== LOC107923836, Probable NADH dehydrogenase [ubiquinone] 1 alpha subcomplex subunit 5, mitochondrial isoform X1 in Gossypium hirsutum ==

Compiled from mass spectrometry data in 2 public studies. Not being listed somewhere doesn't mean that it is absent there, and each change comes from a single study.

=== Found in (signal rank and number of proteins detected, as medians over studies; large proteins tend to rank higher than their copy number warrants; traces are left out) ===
  pollen, tetrad stage	rank 260 of 4400 (1 study)
  mature pollen	rank 390 of 4400 (1 study)
  pollen, uninucleate microspore stage	rank 450 of 4400 (1 study)
  pollen, binucleate microspore stage	rank 540 of 4500 (1 study)
  anther	rank 460 of 3100 (1 study)
  leaf	rank 740 of 3000 (1 study)
  pollen	rank 550 of 810 (1 study)